Danio rerio hsdl2 Hydroxysteroid dehydrogenase-like protein 2

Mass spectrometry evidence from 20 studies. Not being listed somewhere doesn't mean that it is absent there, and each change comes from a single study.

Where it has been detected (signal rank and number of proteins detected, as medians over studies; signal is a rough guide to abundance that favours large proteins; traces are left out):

ventricle — no. 120 of 5000 (1 study)
liver — no. 110 of 3000 (2 studies, 60 to 150)
atrium — no. 240 of 5300 (1 study)
retina — no. 160 of 1300 (1 study)
sperm — no. 340 of 4700 (1 study)
heart — no. 170 of 1200 (1 study)
brain — no. 170 of 800 (1 study)
embryo — no. 520 of 5700 (2 studies, 250 to 800)
gut — no. 160 of 480 (1 study)
larval trunk — no. 580 of 5700 (1 study)
testis — no. 260 of 1100 (1 study)
larva — no. 510 of 3700 (2 studies, 460 to 550)
gastrointestinal tract — no. 380 of 1700 (1 study)
PAC2 cells — no. 780 of 6400 (1 study)
heart ventricle — no. 210 of 440 (1 study)
heart atrium — no. 310 of 830 (1 study)
endothelial cells — no. 850 of 2000 (1 study)
eye — no. 1100 of 2700 (1 study)

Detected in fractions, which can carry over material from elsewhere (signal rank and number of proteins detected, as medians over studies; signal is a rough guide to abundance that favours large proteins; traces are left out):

skeletal muscle, mitochondria — no. 200 of 1100 (1 study)